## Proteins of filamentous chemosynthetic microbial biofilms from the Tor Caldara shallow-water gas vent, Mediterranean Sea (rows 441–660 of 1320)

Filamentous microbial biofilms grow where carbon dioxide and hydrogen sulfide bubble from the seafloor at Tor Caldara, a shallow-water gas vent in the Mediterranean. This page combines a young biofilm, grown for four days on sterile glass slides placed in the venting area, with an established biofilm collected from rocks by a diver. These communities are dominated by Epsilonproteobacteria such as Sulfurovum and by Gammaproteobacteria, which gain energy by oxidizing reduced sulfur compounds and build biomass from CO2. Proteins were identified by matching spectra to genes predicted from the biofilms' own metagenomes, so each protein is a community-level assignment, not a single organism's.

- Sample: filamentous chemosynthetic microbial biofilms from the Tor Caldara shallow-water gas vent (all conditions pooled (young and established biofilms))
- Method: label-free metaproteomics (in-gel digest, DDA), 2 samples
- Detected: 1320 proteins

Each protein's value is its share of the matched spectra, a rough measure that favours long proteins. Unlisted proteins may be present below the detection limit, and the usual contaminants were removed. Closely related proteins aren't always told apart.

| Gene | Protein id | Protein name | Matched species | Share (ppm) |
| --- | --- | --- | --- | --- |
| rpoB | Q2S905 | DNA-directed RNA polymerase subunit beta | Hahella chejuensis | 530 |
| HELGO_WM19792 | A0A6S6TEB8 | Zinc protease-like protein | uncultured Sulfurovum | 530 |
| HELGO_WM3405 | A0A6S6SIJ9 | Probable Co/Zn/Cd efflux system membrane fusion protein | uncultured Sulfurovum | 530 |
| murE | A0A6S6SG93 | UDP-N-acetylmuramoyl-L-alanyl-D-glutamate--2,6-diaminopimelate ligase | uncultured Sulfurovum | 530 |
| HELGO_WM27948 | A0A6S6SD04 | Carbamoyl phosphate synthase arginine-specific large chain, chloroplastic | uncultured Thiotrichaceae | 520 |
| HELGO_WM1547 | A0A6S6TNS2 | Sulfur oxidation protein SoxZ | uncultured Sulfurovum | 520 |
| HELGO_WM32893 | A0A6S6SD37 | glutamate-5-semialdehyde dehydrogenase | uncultured Sulfurovum | 520 |
| HELGO_WM23681 | A0A6S6TQQ5 | Ribosomal protein S6 glutaminyl transferase | uncultured Sulfurovum | 520 |
| gyrA | A0A6S6RYV7 | DNA gyrase subunit A | uncultured Sulfurovum | 520 |
| rplE | Q31IX0 | Large ribosomal subunit protein uL5 | Hydrogenovibrio crunogenus | 520 |
| rplN | Q31IX2 | Large ribosomal subunit protein uL14 | Hydrogenovibrio crunogenus | 520 |
| rpoB | A0A6S6TBD6 | DNA-directed RNA polymerase subunit beta | uncultured Sulfurovum | 510 |
| ddl | A0A6S6SL47 | D-alanine--D-alanine ligase | uncultured Sulfurovum | 510 |
| HELGO_WM773 | A0A6S6TSK4 | Aconitate hydratase B | uncultured Sulfurovum | 510 |
| HELGO_WM31581 | A0A6S6RX25 | Outer membrane protein assembly factor BamA | uncultured Sulfurovum | 510 |
| HELGO_WM1464 | A0A6S6TYG2 | Sucrose phosphorylase (EC) | uncultured Sulfurovum | 510 |
| HELGO_WM3691 | A0A6S6SV56 | NMT1/THI5 like domain-containing protein | uncultured Sulfurovum | 510 |
| HELGO_WM7375 | A0A6S6U8B7 | Homoserine dehydrogenase | uncultured Sulfurovum | 510 |
| HELGO_WM4285 | A0A6S6TH58 | Arginine/ornithine antiporter ArcD | uncultured Sulfurovum | 510 |
| rpsI | A0A6S6TI25 | Small ribosomal subunit protein uS9 | uncultured Sulfurovum | 510 |
| HELGO_WM10532 | A0A6S6SG42 | COG2907: Amine oxidase, flavin-containing | uncultured Sulfurovum | 510 |
| HELGO_WM30455 | A0A6S6S728 | Malate dehydrogenase (EC) | uncultured Sulfurovum | 510 |
| HELGO_WM15788 | A0A6S6T4I3 | Large ribosomal subunit protein uL29 | uncultured Sulfurovum | 510 |
| HELGO_WM5157 | A0A6S6SHS3 | Cytochrome C-type biogenesis protein | uncultured Sulfurovum | 510 |
| HELGO_WM11664 | A0A6S6RUX6 | Lipoprotein | uncultured Sulfurovum | 510 |
| HELGO_WM59363 | A0A6S6TQS4 | Peptidyl-prolyl cis-trans isomerase | uncultured Sulfurovum | 510 |
| HELGO_WM16245 | A0A6S6T9H2 | NADH-ubiquinone oxidoreductase chain L (EC) | uncultured Sulfurovum | 510 |
| HELGO_WM8516 | A0A6S6TV21 | NADH-ubiquinone oxidoreductase chain G (EC) | uncultured Sulfurovum | 510 |
| cbbL | P27997 | Ribulose bisphosphate carboxylase large chain | Cereibacter sphaeroides | 500 |
| atpG | Q31DL9 | ATP synthase gamma chain | Hydrogenovibrio crunogenus | 500 |
| HELGO_WM4157 | A0A6S6TDH4 | OmpA-like domain-containing protein | uncultured Sulfurovum | 500 |
| HELGO_WM28572 | A0A6S6SG00 | Oxygen-insensitive NAD(P)H nitroreductase ) | uncultured Sulfurovum | 500 |
| HELGO_WM6260 | A0A6S6TFL2 | Oxaloacetate decarboxylase beta chain (EC) | uncultured Sulfurovum | 500 |
| HELGO_WM1385 | A0A6S6TEX4 | isocitrate dehydrogenase (NADP(+)) | uncultured Sulfurovum | 500 |
| HELGO_WM25341 | A0A6S6TSJ7 | Glycolate oxidase iron-sulfur subunit | uncultured Sulfurovum | 500 |
| HELGO_WM26040 | A0A6S6UCR2 | non-specific protein-tyrosine kinase | uncultured Sulfurovum | 500 |
| HELGO_WM3095 | A0A6S6SB43 | Cytochrome oxidase biogenesis protein Sco1/SenC/PrrC, copper metallochaperone | uncultured Sulfurovum | 490 |
| HELGO_WM13108 | A0A6S6SWH5 | Carboxyl-terminal protease (EC) | uncultured Sulfurovum | 490 |
| ribH | A6QBK7 | 6,7-dimethyl-8-ribityllumazine synthase | Sulfurovum sp. | 490 |
| HELGO_WM30212 | A0A6S6SAA1 | Membrane protease family protein HP0248 | uncultured Sulfurovum | 490 |
| rplO | A0A6S6T5G2 | Large ribosomal subunit protein uL15 | uncultured Sulfurovum | 490 |
| rplS | Q31HX7 | Large ribosomal subunit protein bL19 | Hydrogenovibrio crunogenus | 490 |
| HELGO_WM15136 | A0A6S6TB71 | Sulfide-quinone reductase | uncultured Thiotrichaceae | 490 |
| rpsG | Q31IY6 | Small ribosomal subunit protein uS7 | Hydrogenovibrio crunogenus | 490 |
| nuoD | Q31HF7 | NADH-quinone oxidoreductase subunit D | Hydrogenovibrio crunogenus | 490 |
| ftsH | Q31HG5 | ATP-dependent zinc metalloprotease FtsH | Hydrogenovibrio crunogenus | 490 |
| HELGO_WM5452 | A0A6S6T4R2 | UDP-glucose 4-epimerase (EC) | uncultured Sulfurovum | 480 |
| rpsJ | Q8K949 | Small ribosomal subunit protein uS10 | Buchnera aphidicola | 480 |
| rplK | Q31IZ3 | Large ribosomal subunit protein uL11 | Hydrogenovibrio crunogenus | 480 |
| HELGO_WM17865 | A0A6S6TI56 | Ferredoxin oxidoreductase gamma subunit | uncultured Sulfurovum | 480 |
| HELGO_WM1312 | A0A6S6TQ88 | Anthranilate synthase component 1 | uncultured Sulfurovum | 480 |
| HELGO_WM56461 | A0A6S6TXK6 | 26 kDa antigen | uncultured Sulfurovum | 480 |
| HELGO_WM47183 | A0A6S6TCK5 | Iron-sulfur cluster assembly protein SufD | uncultured Sulfurovum | 480 |
| HELGO_WM1792 | A0A6S6TQW9 | Phospho-2-dehydro-3-deoxyheptonate aldolase | uncultured Sulfurovum | 480 |
| HELGO_WM17242 | A0A6S6SVE5 | adenosylhomocysteine nucleosidase | uncultured Sulfurovum | 480 |
| HELGO_WM5550 | A0A6S6TLQ2 | Peptidyl-prolyl cis-trans isomerase | uncultured Sulfurovum | 480 |
| rpoA | Q31IV8 | DNA-directed RNA polymerase subunit alpha | Hydrogenovibrio crunogenus | 480 |
| HELGO_WM17096 | A0A6S6SS97 | UDP-N-acetylmuramate--L-alanine ligase | uncultured Sulfurovum | 470 |
| HELGO_WM8522 | A0A6S6TJW5 | NADH-ubiquinone oxidoreductase chain M (EC) | uncultured Sulfurovum | 470 |
| HELGO_WM14907 | A0A6S6SYU0 | ribonucleoside-diphosphate reductase | uncultured Sulfurovum | 470 |
| HELGO_WM6135 | A0A6S6U601 | Malate dehydrogenase (EC) | uncultured Sulfurovum | 470 |
| dnaK | A0AAE7P6R1 | Chaperone protein DnaK | Helicobacter pylori | 470 |
| HELGO_WM13961 | A0A6S6T025 | Phosphomannomutase )) | uncultured Sulfurovum | 470 |
| HELGO_WM35962 | A0A6S6S9Q6 | Stomatin/prohibitin-family membrane protease subunit YbbK | uncultured Sulfurovum | 470 |
| Tcr_1198 | Q31GD0 | 30S ribosomal protein S1 | Hydrogenovibrio crunogenus | 470 |
| HELGO_WM23413 | A0A6S6TL92 | Co-chaperone DjlA N-terminal domain-containing protein | uncultured Sulfurovum | 460 |
| HELGO_WM5828 | A0A6S6SYU7 | inorganic diphosphatase | uncultured Sulfurovum | 460 |
| HELGO_WM15049 | A0A6S6T2F7 | HTH OST-type domain-containing protein | uncultured Sulfurovum | 460 |
| HELGO_WM35930 | A0A6S6SNV5 | Ribosomal protein S6 glutaminyl transferase | uncultured Sulfurovum | 460 |
| HELGO_WM17673 | A0A6S6TU17 | Predicted protease from collagenase family | uncultured Sulfurovum | 460 |
| udg | A0AA35V6D3 | UDP-glucose 6-dehydrogenase | Methylococcus capsulatus | 460 |
| HELGO_WM22049 | A0A6S6TVD1 | NADH-ubiquinone oxidoreductase chain G (EC) | uncultured Sulfurovum | 460 |
| CYCCA115_LOCUS18399 | A0AAD2G2C2 | Fucoxanthin-chlorophyll a/c light-harvesting protein | Cylindrotheca closterium | 460 |
| HELGO_WM4718 | A0A6S6TFC4 | Zn-dependent protease with chaperone function | uncultured Sulfurovum | 460 |
| leuB | A0A6S6TL51 | 3-isopropylmalate dehydrogenase | uncultured Sulfurovum | 460 |
| HELGO_WM3478 | A0A6S6SAP7 | UDP-N-acetylmuramoylalanyl-D-glutamyl-2,6-diamino pimelate--D-alanyl-D-alanine ligase (EC) | uncultured Sulfurovum | 460 |
| HELGO_WM42641 | A0A6S6TEB6 | exoribonuclease II | uncultured Sulfurovum | 460 |
| rpsJ | A6QCP7 | Small ribosomal subunit protein uS10 | Sulfurovum sp. | 450 |
| pgi | A0A6S6TGG3 | Glucose-6-phosphate isomerase | uncultured Sulfurovum | 450 |
| hisG | A0A6S6SXI3 | ATP phosphoribosyltransferase | uncultured Sulfurovum | 450 |
| pdxJ | A0A6S6T8C7 | Pyridoxine 5'-phosphate synthase | uncultured Sulfurovum | 450 |
| HELGO_WM51054 | A0A6S6TRX8 | Molybdopterin adenylyltransferase | uncultured Sulfurovum | 450 |
| HELGO_WM5279 | A0A6S6SLT9 | SPOR domain-containing protein | uncultured Sulfurovum | 450 |
| HELGO_WM8552 | A0A6S6T641 | Molybdopterin molybdenumtransferase | uncultured Sulfurovum | 450 |
| Tcr_1964 | Q31E69 | Cbb3-type cytochrome oxidase CcoO subunit | Hydrogenovibrio crunogenus | 450 |
| clpX | D3RT51 | ATP-dependent Clp protease ATP-binding subunit ClpX | Allochromatium vinosum | 450 |
| HELGO_WM11246 | A0A6S6SLJ9 | AAA+ ATPase domain-containing protein | uncultured Thiotrichaceae | 450 |
| HELGO_WM10530 | A0A6S6S3Q0 | Cyclopropane-fatty-acyl-phospholipid synthase | uncultured Sulfurovum | 440 |
| oadG | A0A6S6SQ57 | Probable oxaloacetate decarboxylase gamma chain | uncultured Sulfurovum | 440 |
| HELGO_WM47009 | A0A6S6SZ40 | CRISPR-associated protein, Csy3 family | uncultured Sulfurovum | 440 |
| HELGO_WM26095 | A0A6S6UE40 | Arginine--tRNA ligase | uncultured Sulfurovum | 440 |
| HELGO_WM22553 | A0A6S6U5M1 | Glyceraldehyde-3-phosphate dehydrogenase | uncultured Thiotrichaceae | 440 |
| mqnE | A0A6S6UCZ3 | Aminodeoxyfutalosine synthase | uncultured Sulfurovum | 440 |
| HELGO_WM19433 | A0A6S6TIE1 | MoxR-like ATPase in aerotolerance operon | uncultured Sulfurovum | 440 |
| argH | A6Q7P5 | Argininosuccinate lyase | Sulfurovum sp. | 440 |
| rpoBC | A0A377IR62 | Multifunctional fusion protein | Helicobacter pylori | 440 |
| HELGO_WM1545 | A0A6S6TC67 | Membrane c-type cytochrome cy | uncultured Sulfurovum | 440 |
| HELGO_WM1546 | A0A6S6TXM9 | Sulfur oxidation protein | uncultured Sulfurovum | 440 |
| HELGO_WM16716 | A0A6S6TGE8 | Fe-S-cluster-containing hydrogenase components 1 | uncultured Sulfurovum | 430 |
| HELGO_WM1305 | A0A6S6T226 | Twitching motility protein PilT | uncultured Sulfurovum | 430 |
| HELGO_WM26834 | A0A6S6UP65 | tRNA 5-methylaminomethyl-2-thiouridine synthase TusD | uncultured Thiotrichaceae | 430 |
| rpsD | Q31IV9 | Small ribosomal subunit protein uS4 | Hydrogenovibrio crunogenus | 430 |
| HELGO_WM11835 | A0A6S6SHE6 | Glycosyltransferase | uncultured Sulfurovum | 430 |
| nuoN | A0A6S6TTR5 | NADH-quinone oxidoreductase subunit N | uncultured Sulfurovum | 430 |
| CYCCA115_LOCUS31 | A0AAD2CAL1 | Tr-type G domain-containing protein | Cylindrotheca closterium | 430 |
| hemL | A0ABZ2FAA5 | Glutamate-1-semialdehyde 2,1-aminomutase | Methylococcus capsulatus | 430 |
| dnaK | Q31HA7 | Chaperone protein DnaK | Hydrogenovibrio crunogenus | 430 |
| rplT | A0A6S6SSK1 | Large ribosomal subunit protein bL20 | uncultured Sulfurovum | 420 |
| HELGO_WM97139 | A0A6S6SJJ4 | Signal recognition particle, subunit Ffh SRP54 (TC 3.A.5.1.1) | uncultured Sulfurovum | 420 |
| HELGO_WM10196 | A0A6S6S8V1 | HtrA protease/chaperone protein / Serine protease (Protease DO) (EC) | uncultured Sulfurovum | 420 |
| HELGO_WM3692 | A0A6S6T140 | Nitrate ABC transporter, nitrate-binding protein | uncultured Sulfurovum | 420 |
| HELGO_WM32110 | A0A6S6S450 | DUF1439 domain-containing protein | uncultured Sulfurovum | 420 |
| HELGO_WM8786 | A0A6S6UIC4 | General secretion pathway protein D / Type II secretion outermembrane pore forming protein (PulD) | uncultured Sulfurovum | 420 |
| Tcr_1153 | Q31GH5 | ATP-binding cassette (ABC) superfamily nitrate transporter, substrate-binding component | Hydrogenovibrio crunogenus | 420 |
| rpsE | Q31IW5 | Small ribosomal subunit protein uS5 | Hydrogenovibrio crunogenus | 420 |
| cynS | A0A6S6STZ7 | Cyanate hydratase | uncultured Sulfurovum | 410 |
| HELGO_WM39998 | A0A6S6T0N7 | Valine--tRNA ligase | uncultured Sulfurovum | 410 |
| guaA | A0A6S6SN80 | GMP synthase [glutamine-hydrolyzing] | uncultured Sulfurovum | 410 |
| atpF | Q31DL6 | ATP synthase subunit b | Hydrogenovibrio crunogenus | 410 |
| HELGO_WM17127 | A0A6S6TXD8 | Serine protein kinase (PrkA protein), P-loop containing | uncultured Thiotrichaceae | 410 |
| ispG | A0A6S6TZ26 | 4-hydroxy-3-methylbut-2-en-1-yl diphosphate synthase (flavodoxin) | uncultured Sulfurovum | 410 |
| Alvin_0239 | D3RME6 | Glutamine--fructose-6-phosphate aminotransferase [isomerizing] | Allochromatium vinosum | 410 |
| nusG | A0A6S6TH71 | Transcription termination/antitermination protein NusG | uncultured Sulfurovum | 410 |
| HELGO_WM40501 | A0A6S6T6I9 | Glutamine synthetase | uncultured Thiotrichaceae | 410 |
| HELGO_WM5609 | A0A6S6T855 | Alkyl hydroperoxide reductase C | uncultured Sulfurovum | 410 |
| Tcr_1155 | Q31GH3 | ATP-binding cassette (ABC) superfamily nitrate transporter, ATP-binding component | Hydrogenovibrio crunogenus | 410 |
| valS | Q31FH8 | Valine--tRNA ligase | Hydrogenovibrio crunogenus | 410 |
| HELGO_WM28747 | A0A6S6SJ41 | Succinate dehydrogenase cytochrome b subunit | uncultured Sulfurovum | 400 |
| HELGO_WM9080 | A0A6S6TVS7 | Ribonucleoside-diphosphate reductase | uncultured Sulfurovum | 400 |
| HELGO_WM21212 | A0A6S6TP18 | Peptidyl-prolyl cis-trans isomerase | uncultured Sulfurovum | 400 |
| HELGO_WM26419 | A0A6S6UBI6 | Heat shock protein Hsp20 | uncultured Sulfurovum | 400 |
| thiE | A0A6S6SNX3 | Thiamine-phosphate synthase | uncultured Sulfurovum | 400 |
| apcA | P28555 | Allophycocyanin alpha chain | Aglaothamnion neglectum | 400 |
| HELGO_WM10755 | A0A6S6SK07 | Ribosomal protein S6 glutaminyl transferase | uncultured Sulfurovum | 390 |
| CYCCA115_LOCUS19834 | A0AAD2G4M9 | ADP/ATP translocase | Cylindrotheca closterium | 390 |
| HELGO_WM29655 | A0A6S6RU22 | Succinate dehydrogenase flavoprotein subunit | uncultured Sulfurovum | 390 |
| HELGO_WM3481 | A0A6S6S4P8 | Glutamate synthase | uncultured Sulfurovum | 390 |
| HELGO_WM3154 | A0A6S6SLI9 | YpfJ protein, zinc metalloprotease superfamily | uncultured Sulfurovum | 390 |
| HELGO_WM3472 | A0A6S6SEL8 | Enoyl-[acyl-carrier-protein] reductase | uncultured Sulfurovum | 390 |
| HELGO_WM16178 | A0A6S6SRM5 | Bifunctional chorismate mutase/prephenate dehydratase | uncultured Sulfurovum | 390 |
| HELGO_WM9695 | A0A6S6U0E3 | Polymer-forming bactofilin | uncultured Sulfurovum | 390 |
| HELGO_WM3847 | A0A6S6SRK5 | Lipoprotein | uncultured Sulfurovum | 390 |
| HELGO_WM28277 | A0A6S6SI95 | Twin-arginine translocation pathway signal | uncultured Sulfurovum | 390 |
| HELGO_WM19893 | A0A6S6TAX2 | CoA-binding domain protein | uncultured Sulfurovum | 390 |
| HELGO_WM36323 | A0A6S6TKW7 | phosphoribulokinase | uncultured Thiotrichaceae | 390 |
| HELGO_WM4308 | A0A6S6TEN5 | Uncharacterized protein | uncultured Sulfurovum | 390 |
| HELGO_WM20586 | A0A6S6U6W6 | non-specific protein-tyrosine kinase | uncultured Sulfurovum | 390 |
| CYCCA115_LOCUS15346 | A0AAD2FW50 | Histone H2A | Cylindrotheca closterium | 390 |
| HELGO_WM44755 | A0A6S6TXL9 | Uncharacterized protein | uncultured Sulfurovum | 390 |
| HELGO_WM36967 | A0A6S6SGC6 | Fumarate reductase iron-sulfur subunit | uncultured Sulfurovum | 390 |
| HELGO_WM12639 | A0A6S6S6S6 | Thiamine pyrimidine synthase | uncultured Sulfurovum | 390 |
| HELGO_WM3988 | A0A6S6S8L1 | Lipoprotein | uncultured Sulfurovum | 390 |
| argG | D3RMW1 | Argininosuccinate synthase | Allochromatium vinosum | 390 |
| HELGO_WM7204 | A0A6S6SZJ5 | Transketolase | uncultured Sulfurovum | 390 |
| Tcr_2011 | Q31E22 | Tripartite ATP-independent periplasmic (TRAP-T) transporter, dctP subunit | Hydrogenovibrio crunogenus | 380 |
| HELGO_WM58426 | A0A6S6TSY1 | Phosphoribosylamine--glycine ligase (EC) | uncultured Sulfurovum | 380 |
| lepA | A0A6S6TIQ2 | Elongation factor 4 | uncultured Sulfurovum | 380 |
| HELGO_WM13959 | A0A6S6SZL1 | UTP--glucose-1-phosphate uridylyltransferase | uncultured Sulfurovum | 380 |
| HELGO_WM42975 | A0A6S6TFA9 | Peptidase, M23/M37 family | uncultured Sulfurovum | 380 |
| HELGO_WM18649 | A0A6S6SR75 | UbiD family decarboxylase associated with menaquinone via futalosine | uncultured Sulfurovum | 380 |
| efp | A0A6S6SW41 | Elongation factor P | uncultured Sulfurovum | 380 |
| rpsU | A0A6S6S997 | Small ribosomal subunit protein bS21 | uncultured Sulfurovum | 380 |
| HELGO_WM8902 | A0A6S6TNQ6 | Predicted exporter of the RND superfamily | uncultured Sulfurovum | 380 |
| CYCCA115_LOCUS14747 | A0AAD2FV60 | Chaperone DnaK | Cylindrotheca closterium | 380 |
| HELGO_WM37046 | A0A6S6T1I1 | Thiamine-monophosphate kinase (EC) | uncultured Sulfurovum | 380 |
| Tcr_0157 | Q31JC0 | Sulfur oxidation system protein SoxD | Hydrogenovibrio crunogenus | 380 |
| argS | Q31J79 | Arginine--tRNA ligase | Hydrogenovibrio crunogenus | 380 |
| HELGO_WM32756 | A0A6S6SBH6 | UTP--glucose-1-phosphate uridylyltransferase | uncultured Sulfurovum | 370 |
| fusA1 | Q2S909 | Elongation factor G 1 | Hahella chejuensis | 370 |
| HELGO_WM1762 | A0A6S6TQ93 | Two-component response regulator | uncultured Sulfurovum | 370 |
| HELGO_WM9702 | A0A6S6TTH3 | Antigen 332, putative | uncultured Sulfurovum | 370 |
| HELGO_WM10427 | A0A6S6SLW6 | DUF5644 domain-containing protein | uncultured Sulfurovum | 370 |
| rho | O51891 | Transcription termination factor Rho | Buchnera aphidicola | 370 |
| HELGO_WM37951 | A0A6S6SVM0 | Lipoprotein | uncultured Sulfurovum | 370 |
| trpD | A0A6S6TYH1 | Anthranilate phosphoribosyltransferase | uncultured Sulfurovum | 370 |
| HELGO_WM35792 | A0A6S6S8W9 | COG3178: Predicted phosphotransferase related to Ser/Thr protein kinases | uncultured Sulfurovum | 370 |
| HELGO_WM27843 | A0A6S6S9G4 | Large protein containing transglutaminase-like domain | uncultured Sulfurovum | 360 |
| pyrD | A0A6S6TLM4 | Dihydroorotate dehydrogenase (quinone) | uncultured Sulfurovum | 360 |
| prfB | A0A6S6TXH9 | Peptide chain release factor 2 | uncultured Sulfurovum | 360 |
| HELGO_WM47547 | A0A6S6T9Y7 | Membrane protein | uncultured Sulfurovum | 360 |
| HELGO_WM29081 | A0A6S6SK84 | Uncharacterized protein | uncultured Sulfurovum | 360 |
| HELGO_WM54131 | A0A6S6TQR9 | Acetyl-coenzyme A carboxyl transferase beta chain (EC) | uncultured Sulfurovum | 360 |
| gatA | A0A6S6SAC7 | Glutamyl-tRNA(Gln) amidotransferase subunit A | uncultured Sulfurovum | 360 |
| rpsJ | A0A6S6UB04 | Small ribosomal subunit protein uS10 | uncultured Thiotrichaceae | 360 |
| atpD | A0A2W5SCJ3 | ATP synthase subunit beta | Cereibacter sphaeroides | 360 |
| Tcr_1678 | Q31F03 | mannose-1-phosphate guanylyltransferase | Hydrogenovibrio crunogenus | 360 |
| HELGO_WM26901 | A0A6S6TX09 | 2,3,4,5-tetrahydropyridine-2,6-dicarboxylate N-succinyltransferase (EC) | uncultured Sulfurovum | 360 |
| rplP | A0A6S6UE94 | Large ribosomal subunit protein uL16 | uncultured Sulfurovum | 360 |
| HELGO_WM5432 | A0A6S6T9E4 | Cell division protein FtsH (EC) | uncultured Sulfurovum | 360 |
| GUITHDRAFT_150645 | L1JVY9 | Tubulin alpha chain | Guillardia theta | 360 |
| HELGO_WM6277 | A0A6S6T0J6 | Arginine/ornithine antiporter ArcD | uncultured Sulfurovum | 360 |
| groEL | A0A6S6TQZ5 | Chaperonin GroEL | uncultured Sulfurovum | 360 |
| HELGO_WM13690 | A0A6S6SHV3 | DUF1302 domain-containing protein | uncultured Sulfurovum | 360 |
| HELGO_WM27313 | A0A6S6U7R2 | dTDP-4-dehydrorhamnose 3,5-epimerase | uncultured Sulfurovum | 360 |
| dxs | A0A6S6T8G7 | 1-deoxy-D-xylulose-5-phosphate synthase | uncultured Sulfurovum | 350 |
| HELGO_WM18375 | A0A6S6TN34 | TonB-dependent receptor plug domain-containing protein | uncultured Sulfurovum | 350 |
| carB | A0A6S6U9V0 | Carbamoyl phosphate synthase large chain | uncultured Sulfurovum | 350 |
| HELGO_WM7898 | A0A6S6T830 | MULTIDRUG-EFFLUX TRANSPORTER | uncultured Sulfurovum | 350 |
| HELGO_WM52532 | A0A6S6U5U1 | Oxidoreductase | uncultured Sulfurovum | 350 |
| HELGO_WM16191 | A0A6S6SS02 | Anaerobic dehydrogenases, typically selenocysteine-containing | uncultured Sulfurovum | 350 |
| HELGO_WM21143 | A0A6S6TTX9 | Reverse transcriptase | uncultured Sulfurovum | 350 |
| HELGO_WM34089 | A0A6S6SBR7 | C4-dicarboxylate-transport transmembrane protein DctA | uncultured Sulfurovum | 350 |
| recA | D3RRY3 | Protein RecA | Allochromatium vinosum | 350 |
| purA | Q2SBC8 | Adenylosuccinate synthetase | Hahella chejuensis | 350 |
| mreB | Q31F51 | Cell shape-determining protein MreB | Hydrogenovibrio crunogenus | 350 |
| HELGO_WM18732 | A0A6S6U441 | Pyruvate dehydrogenase E1 component | uncultured Thiotrichaceae | 350 |
| carA | A0A6S6UE92 | Carbamoyl phosphate synthase small chain | uncultured Sulfurovum | 340 |
| HELGO_WM8147 | A0A6S6TT15 | 30S ribosomal protein S16 | uncultured Sulfurovum | 340 |
| HELGO_WM64660 | A0A6S6U7F7 | imidazole glycerol-phosphate synthase | uncultured Sulfurovum | 340 |
| HELGO_WM19481 | A0A6S6TW99 | ATP-citrate (Pro-S-)-lyase, subunit 1 (EC) | uncultured Sulfurovum | 340 |
| HELGO_WM9891 | A0A6S6S4B7 | Anaerobic dehydrogenases, typically selenocysteine-containing | uncultured Sulfurovum | 340 |
| CYCCA115_LOCUS6961 | A0AAD2CQ07 | ADP-ribosylation factor | Cylindrotheca closterium | 340 |
| HELGO_WM8826 | A0A6S6TXJ3 | Beta sliding clamp | uncultured Sulfurovum | 340 |
| HELGO_WM36519 | A0A6S6SPW9 | DNA-directed DNA polymerase | uncultured Sulfurovum | 340 |
| HELGO_WM1260 | A0A6S6TJX3 | RNA pseudouridylate synthase | uncultured Sulfurovum | 340 |
| HELGO_WM8230 | A0A6S6UFW8 | Virion core protein (Lumpy skin disease virus) | uncultured Sulfurovum | 340 |
| gmd | Q31F01 | GDP-mannose 4,6-dehydratase | Hydrogenovibrio crunogenus | 340 |
| tal | A0A6S6T864 | Transaldolase | uncultured Sulfurovum | 340 |
| HELGO_WM8966 | A0A6S6U2B4 | Outer membrane lipoprotein omp16 | uncultured Sulfurovum | 340 |
| HELGO_WM17930 | A0A6S6T2J8 | Co-chaperone DjlA N-terminal domain-containing protein | uncultured Sulfurovum | 340 |